**BCL2L13 Uncharacterized protein, Gallus gallus**

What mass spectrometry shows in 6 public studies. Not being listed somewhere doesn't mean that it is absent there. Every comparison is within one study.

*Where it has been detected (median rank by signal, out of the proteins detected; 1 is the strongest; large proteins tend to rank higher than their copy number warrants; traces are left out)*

- midbrain: #1800 of 5800 (1 study)
- liver: #2600 of 5300 (1 study)
- bursa of Fabricius (Gallus gallus with Reticuloendotheliosis virus): #2800 of 5600 (1 study)
- chondrogenic micromass culture: #3400 of 5900 (1 study)
- brain: #3500 of 6300 (1 study)
- DT40 cells: #3600 of 6100 (1 study)

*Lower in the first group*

- chondrogenic micromass cultures from chicken embryonic limb bud chondroprogenitor cells; day 15 vs day 1 of chondrogenic culture: quantified only in Day 1 (n=3)